# Arabidopsis thaliana Zinc finger CCCH domain-containing protein 21 (At2g20280)

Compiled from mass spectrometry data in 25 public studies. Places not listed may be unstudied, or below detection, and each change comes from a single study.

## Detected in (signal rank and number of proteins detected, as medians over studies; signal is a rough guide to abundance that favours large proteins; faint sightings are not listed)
- whole plant: no. 2200 of 7700 (2 studies, 1600 to 2900)
- mature pollen: no. 1700 of 3700 (1 study)
- cell suspension culture: no. 2100 of 4800 (1 study)
- dry seed: no. 1600 of 2800 (1 study)
- leaf: no. 1900 of 3200 (3 studies, 1600 to 2200)
- seedling: no. 2400 of 5000 (11 studies, middle half 1900 to 2700)
- seed: no. 3200 of 7800 (1 study)
- root: no. 3300 of 6200 (4 studies, 2600 to 3900)

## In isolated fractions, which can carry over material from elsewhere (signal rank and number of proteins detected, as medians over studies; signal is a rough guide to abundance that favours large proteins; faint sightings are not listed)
- seed, polysomes: no. 1400 of 5300 (1 study)

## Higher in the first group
- Arabidopsis thaliana suspension cell cultures; phosphate vs phosphate-starved: 1.8x (n=4)

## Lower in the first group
- Arabidopsis thaliana Col-0 plants; carbon starvation vs control with carbon: 8.8x (n=4)
- Arabidopsis thaliana Col-0 plants; nitrogen starvation vs control with nitrogen: 3.3x (n=4)
- Arabidopsis thaliana plants; carbon starvation vs control with carbon, in atg5 knockout: 1.9x (n=4)
- Arabidopsis thaliana plants; carbon starvation vs control with carbon, in atg7 knockout: 2.1x (n=4); this study has 3 more such comparisons